== LSM2 (U6 snRNA-associated Sm-like protein LSm2) in Sus scrofa ==

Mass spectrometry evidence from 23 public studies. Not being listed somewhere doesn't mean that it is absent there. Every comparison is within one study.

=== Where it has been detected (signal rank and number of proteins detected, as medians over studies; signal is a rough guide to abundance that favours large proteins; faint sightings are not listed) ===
- jejunum — #480 of 3500 (1 study)
- ileum — #500 of 3300 (1 study)
- pancreatic ductal organoids — #940 of 8300 (1 study)
- stomach fundus — #640 of 2400 (1 study)
- oocytes — #580 of 1700 (1 study)
- liver — #1300 of 5600 (1 study)
- breast — #840 of 2200 (1 study)
- lung — #1200 of 4200 (2 studies, 1100 to 1300)
- pancreas — #1500 of 6500 (2 studies, 1100 to 2000)
- skeletal muscle — #1100 of 3000 (1 study)
- airway leukocytes — #980 of 2400 (1 study)
- distal colon — #1200 of 3200 (1 study)
- duodenum — #1300 of 3500 (1 study)
- stomach pylorus — #1300 of 3000 (1 study)
- lung — #1300 of 2800 (2 studies, 560 to 2000)
- fermented sausage (Sus scrofa with Lactococcus lactis) — #1100 of 1900 (1 study)
- peripheral blood mononuclear cells — #1300 of 2800 (1 study)
- right atrium — #1900 of 5200 (1 study)
- left atrium — #1900 of 5200 (1 study)
- lung lower lobe — #1500 of 3200 (1 study)
- right ventricle — #1900 of 5000 (1 study)
- longissimus dorsi muscle — #2000 of 5100 (1 study)
- lung upper lobe — #1600 of 2900 (1 study)
- endometrium — #2100 of 5100 (1 study)
- left ventricle — #2100 of 5000 (1 study)
- IPEC-J2 cells (Sus scrofa with Salmonella enterica) — #1400 of 2100 (1 study)
- caudate nucleus — #2600 of 5100 (1 study)
- kidney — #2100 of 3300 (1 study)
- heart left ventricle — #2200 of 3500 (1 study)
- anterior pituitary cells — #3100 of 6400 (1 study)
- cerebral cortex — #2600 of 4600 (1 study)
- cecum — #2300 of 3500 (1 study)

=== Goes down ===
- 6 months vs 0 months old, large-body Lijiang pigs [longissimus dorsi muscle of large-body Lijiang pigs]: 1.8× (n=3)
- 6 months vs 0 months old, small-body Lijiang pigs [longissimus dorsi muscle of small-body Lijiang pigs]: 1.8× (n=3)